## PMK (Phosphomevalonate kinase, peroxisomal), Arabidopsis thaliana [Q9C6T1]

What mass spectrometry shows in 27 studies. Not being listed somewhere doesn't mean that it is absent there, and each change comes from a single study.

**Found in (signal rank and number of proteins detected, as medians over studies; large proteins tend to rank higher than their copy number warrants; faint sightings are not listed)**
root: #1800 of 6600 (5 studies, 1700 to 3500)
cultured cells: #1900 of 5100 (2 studies, 1600 to 2200)
cell suspension culture: #1900 of 4800 (1 study)
leaf: #1600 of 2800 (1 study)
shoot: #2100 of 4400 (3 studies, 2000 to 2500)
whole plant: #2300 of 4900 (3 studies, 1500 to 7200)
seedling: #2500 of 5000 (11 studies, middle half 1700 to 2900)
seed: #3800 of 7800 (1 study)

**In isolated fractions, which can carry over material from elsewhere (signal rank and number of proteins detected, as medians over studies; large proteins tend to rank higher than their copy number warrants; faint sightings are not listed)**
cell suspension culture, soluble fraction: #590 of 6000 (1 study)
chloroplasts: #580 of 3700 (1 study)

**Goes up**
bpg2 mutant with heterozygous uS10c deletion vs wild type, in 3-day-old Arabidopsis thaliana seedlings: 3.4× (n=3)
150 mM NaCl for 2 days vs untreated, in Col-0, in seedlings of Arabidopsis thaliana Col-0: 1.9× (n=3)
nitrogen starvation vs control with nitrogen, in atg5 knockout, in Arabidopsis thaliana plants: 1.6× (n=4)
nitrogen starvation vs control with nitrogen, in atg7 knockout, in Arabidopsis thaliana plants: 2× (n=4)

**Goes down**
imbibed (48 h) vs after-ripened seeds, monosomal fraction, in seeds of Arabidopsis thaliana accession Cvi-0: 2.2× (n=3)